== MAPk-Ak2 (MAP kinase-activated protein kinase 2) in Drosophila melanogaster [P49071] ==

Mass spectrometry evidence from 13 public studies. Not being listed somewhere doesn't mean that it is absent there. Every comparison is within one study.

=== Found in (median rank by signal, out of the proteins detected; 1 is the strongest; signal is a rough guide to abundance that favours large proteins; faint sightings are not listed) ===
* S2R+ cells [no. 1300 of 4200 (1 study)]
* prepupa [no. 1700 of 6900 (1 study)]
* midgut [no. 860 of 1400 (1 study)]
* larva [no. 2000 of 5100 (2 studies, 1500 to 2600)]
* head [no. 2100 of 4600 (4 studies, 380 to 2200)]
* testis [no. 3100 of 5700 (1 study)]

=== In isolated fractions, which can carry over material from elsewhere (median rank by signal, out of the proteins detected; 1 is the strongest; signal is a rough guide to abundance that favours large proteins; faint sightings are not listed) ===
* ovarian somatic cells, chromatin [no. 180 of 690 (1 study)]
* L2-4 cells, cytoplasm [no. 500 of 3300 (1 study)]
* L2-4 cells, membranes [no. 970 of 3900 (1 study)]
* L2-4 cells, soluble nuclear extract [no. 1100 of 3800 (1 study)]

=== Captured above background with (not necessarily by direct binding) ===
* NeutrAvidin pull-downs of biotinylated proteins from fat body of Drosophila melanogaster larvae 6 h after wing imaginal disc ablation; cytosolic V5-TurboID vs lacZ without TurboID: quantified only in cytosolic V5-TurboID (n=3)

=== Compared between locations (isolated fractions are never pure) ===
* Drosophila melanogaster; jump muscle vs flight muscle: 1.5-fold higher (n=2)